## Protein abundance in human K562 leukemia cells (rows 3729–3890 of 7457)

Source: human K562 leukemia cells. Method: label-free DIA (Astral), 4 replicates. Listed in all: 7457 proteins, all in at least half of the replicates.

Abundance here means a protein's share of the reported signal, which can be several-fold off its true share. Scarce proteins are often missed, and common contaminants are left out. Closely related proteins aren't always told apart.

| rank | gene | name | abundance (ppm) | found in |
| --- | --- | --- | --- | --- |
| 3729 | PRKAB1 | 5'-AMP-activated protein kinase subunit beta-1 | 19 | 4/4 |
| 3730 | UBR1 | E3 ubiquitin-protein ligase UBR1 | 19 | 4/4 |
| 3731 | POLR1F | DNA-directed RNA polymerase I subunit RPA43 | 19 | 4/4 |
| 3732 | MLH1 | DNA mismatch repair protein Mlh1 | 19 | 4/4 |
| 3733 | HIP1 | Huntingtin-interacting protein 1 | 19 | 4/4 |
| 3734 | RRP7A | Ribosomal RNA-processing protein 7 homolog A | 19 | 4/4 |
| 3735 | TRIM21 | E3 ubiquitin-protein ligase TRIM21 | 19 | 4/4 |
| 3736 | WDR76 | WD repeat-containing protein 76 | 19 | 4/4 |
| 3737 | FAM120B | Constitutive coactivator of peroxisome proliferator-activated receptor gamma | 19 | 4/4 |
| 3738 | CD53 | Leukocyte surface antigen CD53 | 19 | 4/4 |
| 3739 | SCAF1 | Splicing factor, arginine/serine-rich 19 | 19 | 4/4 |
| 3740 | MRPL32 | Large ribosomal subunit protein bL32m | 19 | 4/4 |
| 3741 | GARS1 | Glycine--tRNA ligase | 19 | 4/4 |
| 3742 | RPRD2 | Regulation of nuclear pre-mRNA domain-containing protein 2 | 19 | 4/4 |
| 3743 | FNTB | Protein farnesyltransferase subunit beta | 19 | 4/4 |
| 3744 | XRCC4 | DNA repair protein XRCC4 | 19 | 4/4 |
| 3745 | DDX28 | Probable ATP-dependent RNA helicase DDX28 | 19 | 4/4 |
| 3746 | ARHGEF7 | Rho guanine nucleotide exchange factor 7 | 19 | 4/4 |
| 3747 | TBP/TBPL2 | TATA-box-binding protein | 19 | 4/4 |
| 3748 | TRIM27 | Zinc finger protein RFP | 19 | 4/4 |
| 3749 | DENND4A | C-myc promoter-binding protein | 19 | 4/4 |
| 3750 | MPZL1 | Myelin protein zero-like protein 1 | 19 | 4/4 |
| 3751 | SH3BP1/BARGIN | SH3 domain-binding protein 1 | 19 | 4/4 |
| 3752 | ERGIC3 | Endoplasmic reticulum-Golgi intermediate compartment protein 3 | 19 | 4/4 |
| 3753 | NSD3 | Histone-lysine N-methyltransferase NSD3 | 19 | 4/4 |
| 3754 | PPP4R2 | Serine/threonine-protein phosphatase 4 regulatory subunit 2 | 19 | 4/4 |
| 3755 | CYB561D2 | Transmembrane reductase CYB561D2 | 19 | 4/4 |
| 3756 | CUSTOS | Protein CUSTOS | 19 | 4/4 |
| 3757 | QRSL1 | Glutamyl-tRNA(Gln) amidotransferase subunit A, mitochondrial | 19 | 4/4 |
| 3758 | GAB2 | GRB2-associated-binding protein 2 | 19 | 4/4 |
| 3759 | SUGP1 | SURP and G-patch domain-containing protein 1 | 19 | 4/4 |
| 3760 | ECSIT | Evolutionarily conserved signaling intermediate in Toll pathway, mitochondrial | 19 | 4/4 |
| 3761 | URB1 | Nucleolar pre-ribosomal-associated protein 1 | 19 | 4/4 |
| 3762 | LUZP1 | Leucine zipper protein 1 | 19 | 4/4 |
| 3763 | PDLIM4 | PDZ and LIM domain protein 4 | 19 | 4/4 |
| 3764 | PIK3R4 | Phosphoinositide 3-kinase regulatory subunit 4 | 19 | 4/4 |
| 3765 | NUCB1 | Nucleobindin-1 | 19 | 4/4 |
| 3766 | RIOK2 | Serine/threonine-protein kinase RIO2 | 19 | 4/4 |
| 3767 | NUDT16L1 | Tudor-interacting repair regulator protein | 19 | 4/4 |
| 3768 | NUDT2 | Bis(5'-nucleosyl)-tetraphosphatase [asymmetrical] | 19 | 4/4 |
| 3769 | RNF126 | E3 ubiquitin-protein ligase RNF126 | 19 | 4/4 |
| 3770 | GOLGB1 | Golgin subfamily B member 1 | 19 | 4/4 |
| 3771 | RICTOR | Rapamycin-insensitive companion of mTOR | 19 | 4/4 |
| 3772 | ETHE1 | Persulfide dioxygenase ETHE1, mitochondrial | 19 | 4/4 |
| 3773 | TJP2 | Tight junction protein 2 | 19 | 4/4 |
| 3774 | NISCH | Nischarin | 19 | 4/4 |
| 3775 | ARAP1 | Arf-GAP with Rho-GAP domain, ANK repeat and PH domain-containing protein 1 | 19 | 4/4 |
| 3776 | IKZF1 | DNA-binding protein Ikaros | 19 | 4/4 |
| 3777 | ERCC6L | DNA excision repair protein ERCC-6-like | 19 | 4/4 |
| 3778 | NOA1 | Nitric oxide-associated protein 1 | 19 | 4/4 |
| 3779 | TBC1D23 | TBC1 domain family member 23 | 18 | 4/4 |
| 3780 | NMRAL1 | NmrA-like family domain-containing protein 1 | 18 | 4/4 |
| 3781 | YJU2 | Splicing factor YJU2 | 18 | 4/4 |
| 3782 | FOXK2 | Forkhead box protein K2 | 18 | 4/4 |
| 3783 | ELOA | Elongin-A | 18 | 4/4 |
| 3784 | LMF2 | Lipase maturation factor 2 | 18 | 4/4 |
| 3785 | TAF10 | Transcription initiation factor TFIID subunit 10 | 18 | 4/4 |
| 3786 | CIT | Citron Rho-interacting kinase | 18 | 4/4 |
| 3787 | SLC7A11 | Cystine/glutamate transporter | 18 | 4/4 |
| 3788 | MTR | Methionine synthase | 18 | 4/4 |
| 3789 | FTO | Alpha-ketoglutarate-dependent dioxygenase FTO | 18 | 4/4 |
| 3790 | MOB2 | MOB kinase activator 2 | 18 | 4/4 |
| 3791 | RFK | Riboflavin kinase | 18 | 4/4 |
| 3792 | ZNF609 | Zinc finger protein 609 | 18 | 4/4 |
| 3793 | ZNF24 | Zinc finger protein 24 | 18 | 4/4 |
| 3794 | SLC38A1 | Sodium-coupled neutral amino acid symporter 1 | 18 | 4/4 |
| 3795 | TRIM24 | Transcription intermediary factor 1-alpha | 18 | 4/4 |
| 3796 | FADS1 | Acyl-CoA (8-3)-desaturase | 18 | 4/4 |
| 3797 | SQLE | Squalene monooxygenase | 18 | 4/4 |
| 3798 | NR3C1 | Glucocorticoid receptor | 18 | 4/4 |
| 3799 | LRRC7 | Leucine-rich repeat-containing protein 7 | 18 | 4/4 |
| 3800 | DDX49 | Probable ATP-dependent RNA helicase DDX49 | 18 | 4/4 |
| 3801 | ANAPC2 | Anaphase-promoting complex subunit 2 | 18 | 4/4 |
| 3802 | MAN2B1 | Lysosomal alpha-mannosidase | 18 | 4/4 |
| 3803 | CARD9 | Caspase recruitment domain-containing protein 9 | 18 | 4/4 |
| 3804 | C2CD2L | Phospholipid transfer protein C2CD2L | 18 | 4/4 |
| 3805 | CSNK1G3/CSNK1G1/CSNK1G2 | Casein kinase I isoform gamma-3 | 18 | 4/4 |
| 3806 | HS1BP3 | HCLS1-binding protein 3 | 18 | 4/4 |
| 3807 | MINDY3 | Ubiquitin carboxyl-terminal hydrolase MINDY-3 | 18 | 4/4 |
| 3808 | CRACR2A | EF-hand calcium-binding domain-containing protein 4B | 18 | 4/4 |
| 3809 | BCAR1 | Breast cancer anti-estrogen resistance protein 1 | 18 | 4/4 |
| 3810 | QPCTL | Glutaminyl-peptide cyclotransferase-like protein | 18 | 4/4 |
| 3811 | MEAK7 | MTOR-associated protein MEAK7 | 18 | 4/4 |
| 3812 | EMC3 | ER membrane protein complex subunit 3 | 18 | 4/4 |
| 3813 | ACSF3 | Malonate--CoA ligase ACSF3, mitochondrial | 18 | 4/4 |
| 3814 | RPP38 | Ribonuclease P protein subunit p38 | 18 | 4/4 |
| 3815 | CENPC | Centromere protein C | 18 | 4/4 |
| 3816 | PACS1 | Phosphofurin acidic cluster sorting protein 1 | 18 | 4/4 |
| 3817 | MLLT1 | Protein ENL | 18 | 4/4 |
| 3818 | SNIP1 | Smad nuclear-interacting protein 1 | 18 | 4/4 |
| 3819 | OXSM | 3-oxoacyl-[acyl-carrier-protein] synthase, mitochondrial | 18 | 4/4 |
| 3820 | CIZ1 | Cip1-interacting zinc finger protein | 18 | 4/4 |
| 3821 | ST3GAL2 | CMP-N-acetylneuraminate-beta-galactosamide-alpha-2,3-sialyltransferase 2 | 18 | 4/4 |
| 3822 | SNUPN | Snurportin-1 | 18 | 4/4 |
| 3823 | GCHFR | GTP cyclohydrolase 1 feedback regulatory protein | 18 | 4/4 |
| 3824 | PI4K2A | Phosphatidylinositol 4-kinase type 2-alpha | 18 | 4/4 |
| 3825 | PCTP | Phosphatidylcholine transfer protein | 18 | 4/4 |
| 3826 | TMPPE | Transmembrane protein with metallophosphoesterase domain | 18 | 4/4 |
| 3827 | CBX8 | Chromobox protein homolog 8 | 18 | 4/4 |
| 3828 | SIRT2 | NAD-dependent protein deacetylase sirtuin-2 | 18 | 4/4 |
| 3829 | ATL2 | Atlastin-2 | 18 | 4/4 |
| 3830 | STX17 | Syntaxin-17 | 18 | 4/4 |
| 3831 | ARFGAP3 | ADP-ribosylation factor GTPase-activating protein 3 | 18 | 4/4 |
| 3832 | UBE2G1 | Ubiquitin-conjugating enzyme E2 G1 | 18 | 4/4 |
| 3833 | ZNF593 | Zinc finger protein 593 | 18 | 4/4 |
| 3834 | MRPL35 | Large ribosomal subunit protein bL35m | 18 | 4/4 |
| 3835 | RAI14 | Ankycorbin | 18 | 4/4 |
| 3836 | PTDSS1 | Phosphatidylserine synthase 1 | 18 | 4/4 |
| 3837 | SSR3 | Translocon-associated protein subunit gamma | 18 | 4/4 |
| 3838 | CENPH | Centromere protein H | 18 | 4/4 |
| 3839 | RAF1 | RAF proto-oncogene serine/threonine-protein kinase | 18 | 4/4 |
| 3840 | KIF13B | Kinesin-like protein KIF13B | 18 | 4/4 |
| 3841 | PHACTR4 | Phosphatase and actin regulator 4 | 18 | 4/4 |
| 3842 | ZNF100 | Zinc finger protein 100 | 18 | 2/4 |
| 3843 | DPH1 | 2-(3-amino-3-carboxypropyl)histidine synthase subunit 1 | 18 | 4/4 |
| 3844 | CDYL | Chromodomain Y-like protein | 18 | 4/4 |
| 3845 | DHPS | Deoxyhypusine synthase | 18 | 4/4 |
| 3846 | MED17 | Mediator of RNA polymerase II transcription subunit 17 | 18 | 4/4 |
| 3847 | KATNA1 | Katanin p60 ATPase-containing subunit A1 | 18 | 4/4 |
| 3848 | NT5DC2 | 5'-nucleotidase domain-containing protein 2 | 18 | 4/4 |
| 3849 | MBD2 | Methyl-CpG-binding domain protein 2 | 18 | 4/4 |
| 3850 | UBE3C | Ubiquitin-protein ligase E3C | 18 | 4/4 |
| 3851 | CRADD | Death domain-containing protein CRADD | 18 | 4/4 |
| 3852 | SMARCA2 | SWI/SNF-related matrix-associated actin-dependent regulator of chromatin subfamily A member 2 | 18 | 4/4 |
| 3853 | GSK3B | Glycogen synthase kinase-3 beta | 18 | 4/4 |
| 3854 | BRAT1 | Integrator complex assembly factor BRAT1 | 18 | 4/4 |
| 3855 | CENPA | Histone H3-like centromeric protein A | 18 | 4/4 |
| 3856 | SLC31A1 | High affinity copper uptake protein 1 | 18 | 4/4 |
| 3857 | MAP4K4 | Mitogen-activated protein kinase kinase kinase kinase 4 | 18 | 4/4 |
| 3858 | MRPL34 | Large ribosomal subunit protein bL34m | 18 | 4/4 |
| 3859 | EPM2AIP1 | EPM2A-interacting protein 1 | 18 | 4/4 |
| 3860 | NCOA6 | Nuclear receptor coactivator 6 | 18 | 4/4 |
| 3861 | ARIH2 | E3 ubiquitin-protein ligase ARIH2 | 18 | 4/4 |
| 3862 | PET100 | Protein PET100 homolog, mitochondrial | 18 | 3/4 |
| 3863 | STX16 | Syntaxin-16 | 18 | 4/4 |
| 3864 | CCNDBP1 | Cyclin-D1-binding protein 1 | 18 | 4/4 |
| 3865 | TCF3 | Transcription factor E2-alpha | 18 | 4/4 |
| 3866 | SLC7A6OS | Probable RNA polymerase II nuclear localization protein SLC7A6OS | 18 | 4/4 |
| 3867 | LIAS | Lipoyl synthase, mitochondrial | 18 | 4/4 |
| 3868 | CLCN3 | H(+)/Cl(-) exchange transporter 3 | 18 | 4/4 |
| 3869 | GGA2 | ADP-ribosylation factor-binding protein GGA2 | 18 | 4/4 |
| 3870 | BRD2 | Bromodomain-containing protein 2 | 18 | 4/4 |
| 3871 | FNBP4 | Formin-binding protein 4 | 18 | 4/4 |
| 3872 | ACADS | Short-chain specific acyl-CoA dehydrogenase, mitochondrial | 18 | 4/4 |
| 3873 | ESRRA | Steroid hormone receptor ERR1 | 18 | 4/4 |
| 3874 | FARS2 | Phenylalanine--tRNA ligase, mitochondrial | 18 | 4/4 |
| 3875 | SPTY2D1 | Protein SPT2 homolog | 18 | 4/4 |
| 3876 | COMTD1 | Catechol O-methyltransferase domain-containing protein 1 | 18 | 4/4 |
| 3877 | MICOS10 | MICOS complex subunit MIC10 | 18 | 4/4 |
| 3878 | PRORP | Mitochondrial ribonuclease P catalytic subunit | 18 | 4/4 |
| 3879 | CCZ1B/CCZ1 | Vacuolar fusion protein CCZ1 homolog B | 18 | 4/4 |
| 3880 | ORC5 | Origin recognition complex subunit 5 | 17 | 4/4 |
| 3881 | PLCD1 | 1-phosphatidylinositol 4,5-bisphosphate phosphodiesterase delta-1 | 17 | 4/4 |
| 3882 | ORC4 | Origin recognition complex subunit 4 | 17 | 4/4 |
| 3883 | HAUS4 | HAUS augmin-like complex subunit 4 | 17 | 4/4 |
| 3884 | TRAPPC2L | Trafficking protein particle complex subunit 2-like protein | 17 | 4/4 |
| 3885 | NDRG2 | Protein NDRG2 | 17 | 4/4 |
| 3886 | BCKDHA | 2-oxoisovalerate dehydrogenase subunit alpha, mitochondrial | 17 | 4/4 |
| 3887 | PTK2 | Focal adhesion kinase 1 | 17 | 4/4 |
| 3888 | PRPF39 | Pre-mRNA-processing factor 39 | 17 | 4/4 |
| 3889 | TOP3A | DNA topoisomerase 3-alpha | 17 | 4/4 |
| 3890 | GPATCH11 | G patch domain-containing protein 11 | 17 | 4/4 |